**Homo sapiens Histone-binding protein RBBP7 (RBBP7) (entries 1 to 255 of 1021)**

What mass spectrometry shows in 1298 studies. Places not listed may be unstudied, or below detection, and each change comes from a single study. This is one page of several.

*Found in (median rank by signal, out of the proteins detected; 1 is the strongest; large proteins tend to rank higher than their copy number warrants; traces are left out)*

* SCaBER cells [#29 of 5400 (1 study)]
* LM3 cells [#99 of 5300 (1 study)]
* K029A cells [#140 of 6600 (1 study)]
* Expi293F cells [#120 of 3400 (1 study)]
* OV81.2 cells [#170 of 7200 (1 study)]
* LP-1 cells [#190 of 8100 (1 study)]
* OPM-2 cells [#200 of 8100 (1 study)]
* Flp-In T-REx 293 cells [#220 of 8300 (1 study)]
* NCI-H660 cells [#240 of 9500 (1 study)]
* iPSC-derived myoblasts [#200 of 5700 (1 study)]
* colon cancer cells [#200 of 6100 (1 study)]
* KARPAS-45 cells [#150 of 3400 (1 study)]
* pluripotent stem cells [#200 of 5600 (1 study)]
* hESC-derived organoids [#220 of 7200 (1 study)]
* KM12SM cells [#220 of 6700 (1 study)]
* SNU-423 cells [#230 of 6600 (1 study)]
* CHLA-266 cells [#150 of 2700 (1 study)]
* MNT-1 cells [#220 of 5800 (2 studies, 160 to 280)]
* ALL-SIL cells [#170 of 3300 (1 study)]
* OMM2.5 cells [#170 of 3400 (1 study)]
* mammary epithelial and breast cancer cell lines [#200 of 4300 (1 study)]
* HEK293 Flp-In cells [#290 of 8400 (1 study)]
* SW1990 cells [#270 of 7000 (1 study)]
* KG-1a cells [#250 of 6000 (1 study)]
* HEK293 cells [#240 of 5400 (51 studies, middle half 160 to 380)]
* PEER cells [#190 of 3400 (1 study)]
* HCC1937 cells [#210 of 4100 (1 study)]
* SU-DIPGXIII cells [#170 of 2600 (1 study)]
* EGI-1 cells [#250 of 5800 (1 study)]
* SET-2 cells [#260 of 5900 (1 study)]
* PEO1 cells [#260 of 6300 (1 study)]
* KG-1 cells [#260 of 6000 (1 study)]
* C-28/I2 cells [#210 of 3800 (1 study)]
* Huh7 xenograft tumor (Homo sapiens with Mus musculus) [#230 of 4400 (1 study)]
* stem cell-derived islets [#240 of 4700 (1 study)]
* PeTa cells [#210 of 3700 (1 study)]
* H441 cells [#310 of 7600 (3 studies, 240 to 2100)]
* UM-UC-3 cells [#260 of 5200 (1 study)]
* HMy2.C1R cells [#310 of 7700 (1 study)]
* ML-2 cells [#270 of 5800 (1 study)]
* LS1034 cells [#320 of 7900 (1 study)]
* OECM-1 cells [#300 of 6700 (1 study)]
* T47D cells [#240 of 4300 (8 studies, middle half 190 to 340)]
* RS4;11 cells [#280 of 5800 (1 study)]
* P12-ICHIKAWA cells [#220 of 3300 (1 study)]
* KM12C cells [#310 of 6800 (1 study)]
* PL-21 cells [#280 of 5700 (1 study)]
* iPSC-derived midbrain progenitor cells [#320 of 6700 (1 study)]
* A375R cells [#290 of 5600 (1 study)]
* MDA-MB-415 cells [#250 of 4000 (1 study)]
* HPB-ALL cells [#220 of 3200 (1 study)]
* RH36 cells [#260 of 4300 (1 study)]
* SEM cells [#370 of 8100 (1 study)]
* LOUCY cells [#250 of 3600 (1 study)]
* RD cells [#360 of 7700 (2 studies, 200 to 530)]
* H9 embryonic stem cells [#280 of 4600 (1 study)]
* HEK293T cells (Homo sapiens with Severe acute respiratory syndrome coronavirus 2) [#300 of 5200 (1 study)]
* WPMY-1 cells [#230 of 3100 (1 study)]
* Merkel cell carcinoma xenograft tumor (Homo sapiens with Mus musculus) [#440 of 11000 (1 study)]
* HAP1 cells [#350 of 7000 (11 studies, middle half 170 to 620)]
* OV231 cells [#360 of 7200 (1 study)]
* HEK293T cells [#290 of 4700 (50 studies, middle half 170 to 470)]
* HSB-2 cells [#250 of 3300 (1 study)]
* SW620 cells [#300 of 5000 (6 studies, 190 to 650)]
* PC-3 cells [#350 of 6400 (9 studies, middle half 290 to 590)]
* lymphoma cell lines [#420 of 9100 (1 study)]
* ME-1 cells [#340 of 5800 (1 study)]
* LNCaP AI cells [#370 of 6700 (1 study)]
* MOLT-16 cells [#260 of 3400 (1 study)]
* MM6 cells [#350 of 5900 (1 study)]
* A549-ACE2 cells (Homo sapiens with Severe acute respiratory syndrome coronavirus 2) [#340 of 5700 (3 studies, 150 to 2200)]
* PLB-985 cells [#350 of 5900 (1 study)]
* epithelial cells [#240 of 2900 (1 study)]
* cultured cancer cells [#420 of 8300 (1 study)]
* iPSC-derived cardiac cells [#380 of 6800 (1 study)]
* SIG-M5 cells [#350 of 5800 (1 study)]
* HaCaT cells (Homo sapiens with Human alphaherpesvirus 1) [#350 of 5800 (1 study)]
* NCI-H23 cells [#360 of 6100 (2 studies, 310 to 410)]
* A549-ACE2 cells (Homo sapiens with Severe acute respiratory syndrome-related coronavirus) [#350 of 5700 (1 study)]
* SK-BR-3 cells [#350 of 5600 (3 studies, 210 to 2600)]
* EOL-1 cells [#360 of 5900 (1 study)]
* H460 cells [#330 of 4800 (2 studies, 290 to 370)]
* NCH82 cells [#250 of 2600 (1 study)]
* HPNE cells [#340 of 4900 (1 study)]
* A375 cells [#360 of 5600 (16 studies, middle half 290 to 780)]
* K562 cells [#380 of 6100 (21 studies, middle half 290 to 1100)]
* MD55A3 cells [#420 of 7700 (1 study)]
* CCRF-CEM cells [#300 of 3600 (1 study)]
* SKM-1 cells [#380 of 6000 (1 study)]
* Kasumi-1 cells [#340 of 4500 (3 studies, 300 to 3000)]
* BT12 cells [#240 of 2400 (1 study)]
* HSMM-C3 cells [#320 of 4100 (1 study)]
* peripheral blood leukocytes [#320 of 4100 (1 study)]
* Mono-Mac-6 cells [#390 of 6000 (1 study)]
* THP-1 cells (Homo sapiens with Semliki Forest virus) [#360 of 4900 (1 study)]
* SD-1 cells [#390 of 5700 (1 study)]
* BJ-5ta cells [#410 of 6400 (1 study)]
* A549-ACE2 cells [#390 of 5700 (3 studies, 140 to 2000)]
* KYSE-270 cells [#490 of 8300 (1 study)]
* ACH-3P cells [#280 of 2600 (1 study)]
* Flp-In 293 cells [#480 of 7700 (1 study)]
* neural stem cells [#500 of 8400 (2 studies, 200 to 800)]
* SK-MEL-239 cells [#380 of 4700 (1 study)]
* MOLM-13 cells [#420 of 5800 (3 studies, 320 to 450)]
* SW480 cells [#440 of 6500 (9 studies, middle half 290 to 600)]
* AC16 cells [#440 of 6500 (2 studies, 260 to 630)]
* BE(2)-C cells [#410 of 5400 (2 studies, 240 to 580)]
* NT2-D1 cells [#390 of 4800 (1 study)]
* GAMG cells [#470 of 7000 (2 studies, 340 to 600)]
* OCI-AML5 cells [#430 of 5900 (1 study)]
* RPMI-8226 cells [#400 of 4900 (3 studies, 170 to 430)]
* C-33 A cells [#210 of 1400 (1 study)]
* MelJuSo cells [#400 of 5000 (2 studies, 350 to 460)]
* 2-cell embryo [#440 of 6100 (1 study)]
* MIA PaCa-2 cells [#410 of 5100 (13 studies, middle half 340 to 800)]
* T-REx-293 cells [#480 of 7100 (2 studies, 190 to 770)]
* U251 cells [#430 of 5400 (3 studies, 300 to 880)]
* C1R cells [#280 of 2200 (1 study)]
* gastric cancer cell lines [#510 of 7500 (1 study)]
* ECRF24 cells [#340 of 3300 (1 study)]
* CD34+ hematopoietic stem/progenitor cells [#500 of 7000 (1 study)]
* BxPC-3 cells [#340 of 3300 (3 studies, 340 to 460)]
* SiHa cells [#230 of 1400 (1 study)]
* BEAS-2B cells [#430 of 5100 (2 studies, 370 to 500)]
* UT-7 cells [#470 of 5900 (1 study)]
* A549 cells (Homo sapiens with Influenza B virus) [#440 of 5300 (1 study)]
* LX-2 cells [#520 of 7300 (2 studies, 410 to 640)]
* EBC-1 cells [#430 of 5000 (2 studies, 270 to 600)]
* SK-N-BE(2)-C cells [#430 of 4700 (1 study)]
* hTERT RPE-1 cells [#530 of 7100 (3 studies, 450 to 2700)]
* NT2 cells [#490 of 6100 (2 studies, 200 to 770)]
* NCI-H1650 cells [#360 of 3300 (1 study)]
* KBM-7 cells [#550 of 7500 (1 study)]
* Panc-1 cells [#490 of 5900 (6 studies, 320 to 590)]
* N/TERT-1 keratinocytes [#530 of 6900 (1 study)]
* A549 cells (Homo sapiens with Influenza A virus) [#540 of 7100 (4 studies, 310 to 990)]
* T2 cells [#440 of 4700 (1 study)]
* HEL92.1.7 cells [#500 of 5800 (1 study)]
* ACHN cells [#380 of 3400 (1 study)]
* trophoblast stem cells [#470 of 5200 (2 studies, 290 to 660)]
* 1321N1 cells [#680 of 11000 (1 study)]
* SW480 and SW620 cells [#400 of 3700 (1 study)]
* cholangiocytes [#570 of 7500 (1 study)]
* HBEC3-KT cells [#450 of 4600 (1 study)]
* BT-20 cells [#520 of 6000 (2 studies, 420 to 620)]
* H4 cells [#480 of 5100 (1 study)]
* MV4-11 cells [#540 of 6300 (6 studies, 380 to 1700)]
* OVCAR-8 cells [#520 of 6000 (3 studies, 400 to 720)]
* Ramos cells [#450 of 4500 (5 studies, 230 to 600)]
* MFM223 and MDA-MB-231 cells [#570 of 6900 (1 study)]
* SKOV3-IP1 cells [#540 of 6300 (1 study)]
* PL45 cells [#340 of 2500 (1 study)]
* SK-N-SH cells [#390 of 3300 (1 study)]
* H1792 cells [#370 of 2900 (1 study)]
* HMEC-1 cells [#390 of 3300 (1 study)]
* naive pluripotent stem cells [#460 of 4300 (1 study)]
* N/TERT keratinocytes [#480 of 4700 (1 study)]
* SK-MEL-2 cells [#570 of 6600 (1 study)]
* DKFZ-BT66 cells [#530 of 5700 (1 study)]
* CD34+ bone marrow cells [#450 of 4100 (1 study)]
* MCF7 cells [#460 of 4200 (37 studies, middle half 320 to 740)]
* enteroids [#560 of 6300 (1 study)]
* Huh7 cells (Homo sapiens with Poliovirus) [#300 of 1800 (1 study)]
* H4 neuroglioma cells [#420 of 3500 (1 study)]
* blastocyst [#540 of 5800 (1 study)]
* HGEK-16 gingival keratinocytes (Homo sapiens with Aggregatibacter aphrophilus) [#410 of 3300 (1 study)]
* Jurkat cells [#510 of 5000 (18 studies, middle half 270 to 850)]
* LS180 cells [#760 of 11000 (1 study)]
* HGEK-16 gingival keratinocytes [#410 of 3100 (1 study)]
* NLF cells [#440 of 3600 (1 study)]
* OE33 cells [#500 of 4600 (2 studies, 420 to 580)]
* Huh7 cells (Homo sapiens with Dengue virus) [#320 of 1800 (1 study)]
* bronchial epithelial cells (Homo sapiens with Severe acute respiratory syndrome-related coronavirus) [#550 of 5400 (1 study)]
* A549 cells [#590 of 6200 (32 studies, middle half 400 to 830)]
* A431/CCKBR cells [#450 of 3500 (1 study)]
* VL-17A cells [#590 of 6100 (1 study)]
* esophageal epithelium [#380 of 2500 (1 study)]
* bronchial epithelial cells (Homo sapiens with Severe acute respiratory syndrome coronavirus 2) [#550 of 5400 (1 study)]
* HGEK-16 gingival keratinocytes (Homo sapiens with Aggregatibacter aphrophilus with Aggregatibacter actinomycetemcomitans) [#440 of 3300 (1 study)]
* MDA-MB-468 cells [#570 of 5600 (5 studies, 220 to 1900)]
* A549 cells (Homo sapiens with Human adenovirus C serotype 5) [#570 of 5600 (1 study)]
* acute myeloid leukemia cells [#500 of 4300 (1 study)]
* OCI cells [#410 of 2900 (1 study)]
* MDA-MB-436 cells [#310 of 1600 (1 study)]
* HK-2 cells (Homo sapiens with Severe acute respiratory syndrome coronavirus 2) [#510 of 4300 (1 study)]
* peripheral blood AML blasts [#580 of 5500 (1 study)]
* NBL-S cells [#490 of 3900 (1 study)]
* SK-N-SH cells (Homo sapiens with West Nile virus) [#440 of 3200 (1 study)]
* naive T cells [#570 of 5400 (1 study)]
* Panc 10.05 cells [#580 of 5500 (1 study)]
* 92-1 cells [#420 of 2900 (1 study)]
* KGN cells [#500 of 4100 (3 studies, 350 to 650)]
* Hep3B2.1-7 cells [#640 of 6600 (1 study)]
* thymus [#440 of 3100 (1 study)]
* U-87 MG cells [#570 of 5200 (4 studies, 280 to 860)]
* Mast97 cells [#740 of 8700 (1 study)]
* H1299 cells [#680 of 7300 (3 studies, 330 to 1500)]
* hCMEC/D3 cells [#590 of 5500 (2 studies, 180 to 990)]
* SK-N-SH cells (Homo sapiens with Japanese encephalitis virus) [#450 of 3200 (1 study)]
* NCI-H1975 cells [#440 of 3000 (1 study)]
* SiHa cells (Homo sapiens with Human papillomavirus type 16) [#500 of 3900 (1 study)]
* HCCLM3 cells [#610 of 5800 (1 study)]
* MEL202 R625G-DEG cells [#710 of 7900 (1 study)]
* WM239A cells [#680 of 7200 (1 study)]
* Caki-1 cells [#380 of 2200 (3 studies, 360 to 580)]
* glioblastoma stem cells [#430 of 2900 (2 studies, 430 to 440)]
* HEK293T cells (Homo sapiens with Human immunodeficiency virus 1) [#230 of 800 (1 study)]
* SK-MEL-28 cells [#670 of 7000 (2 studies, 410 to 940)]
* DLD-1 cells [#500 of 3800 (9 studies, middle half 440 to 570)]
* NB4 cells [#570 of 4900 (2 studies, 270 to 870)]
* KM12L4a cells [#610 of 5600 (1 study)]
* pancreatic stellate cells [#530 of 4200 (1 study)]
* HGEK-16 gingival keratinocytes (Homo sapiens with Aggregatibacter actinomycetemcomitans) [#470 of 3300 (1 study)]
* Huh7 cells (Homo sapiens with Zika virus) [#350 of 1800 (1 study)]
* PNT1A cells [#600 of 5300 (1 study)]
* iPSC-derived microglia [#660 of 6500 (3 studies, 630 to 2100)]
* HPAC cells [#540 of 4300 (2 studies, 380 to 700)]
* JSQ-3 cells [#470 of 3300 (1 study)]
* OVCAR-3 cells [#710 of 7300 (3 studies, 320 to 860)]
* iPSC-derived cardiomyocyte differentiation culture [#540 of 4400 (1 study)]
* ovarian tumor [#710 of 7300 (3 studies, 460 to 1800)]
* H1688 cells [#380 of 2200 (1 study)]
* triple-negative breast cancer cells [#400 of 2300 (1 study)]
* 22Rv1 cells [#590 of 5000 (8 studies, middle half 300 to 810)]
* HUVEC-CS cells [#650 of 5900 (1 study)]
* RPTEC/TERT1 cells [#490 of 3300 (2 studies, 480 to 500)]
* pancreatic cancer cell lines [#500 of 3500 (1 study)]
* prostate cancer cells [#770 of 8400 (2 studies, 230 to 1300)]
* peripheral blood leukemia cells [#640 of 5600 (3 studies, 530 to 820)]
* H1975 cells [#460 of 3000 (1 study)]
* memory T cells [#640 of 5500 (1 study)]
* T-ALL cells [#590 of 4800 (2 studies, 500 to 690)]
* HaCaT cells [#430 of 2500 (9 studies, middle half 370 to 650)]
* HT-1080 cells [#610 of 5000 (5 studies, 340 to 740)]
* A549 cells (Homo sapiens with Severe acute respiratory syndrome coronavirus 2) [#550 of 4100 (4 studies, 290 to 820)]
* MDA-MB-231 cells [#560 of 4100 (38 studies, middle half 410 to 960)]
* AC16 cells (Homo sapiens with Severe acute respiratory syndrome coronavirus 2) [#570 of 4400 (1 study)]
* MAST109 cells [#810 of 8700 (1 study)]
* microglia [#740 of 7200 (1 study)]
* neural progenitor cells [#660 of 5700 (5 studies, 280 to 1000)]
* DKFZ-BT40 cells [#660 of 5600 (1 study)]
* SH-SY5Y cells [#740 of 7100 (15 studies, middle half 420 to 1200)]
* SW48 cells [#510 of 3400 (1 study)]
* MEG-01 cells [#760 of 7300 (2 studies, 450 to 1100)]
* HL-60 cells [#650 of 5400 (5 studies, 400 to 940)]
* Ewing sarcoma cells [#760 of 7300 (1 study)]
* glioma stem cells [#750 of 7000 (3 studies, 240 to 2300)]
* KCNR cells [#830 of 8700 (1 study)]
* iPSC-derived cardiomyocytes [#600 of 4600 (8 studies, middle half 420 to 760)]
* SK-HEP-1 cells [#540 of 3600 (1 study)]
* telencephalic organoids [#690 of 5900 (1 study)]
* COR-L24 cells [#840 of 8500 (1 study)]
* HPAF-II cells [#560 of 3800 (2 studies, 450 to 670)]
* fibroblasts (Homo sapiens with human cytomegalovirus) [#740 of 6600 (1 study)]
* BeWo b30 cells [#580 of 4000 (1 study)]